Lysine-specific demethylase JMJ25 (JMJ25) in Arabidopsis thaliana [Q9SSE9]

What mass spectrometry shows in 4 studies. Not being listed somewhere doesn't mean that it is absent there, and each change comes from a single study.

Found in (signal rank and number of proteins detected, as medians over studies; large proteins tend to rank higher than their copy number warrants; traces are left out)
embryo | no. 1000 of 1900 (1 study)

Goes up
carbon starvation vs control with carbon, in atg5 knockout [Arabidopsis thaliana plants]: 1.7× (n=4)

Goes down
Cvi-0 vs Col-0, imbibed seeds, polysomal fraction [seeds of Arabidopsis thaliana accession Cvi-0 vs seeds of Arabidopsis thaliana accession Col-0]: 2.8× (n=3)

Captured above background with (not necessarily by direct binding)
histone H2B-TurboID pull-down vs nuclear TurboID-YFP control [biotin-labelled streptavidin pull-downs from transgenic Arabidopsis thaliana seedlings expressing nuclear TurboID-YFP]: 2.6× (n=3)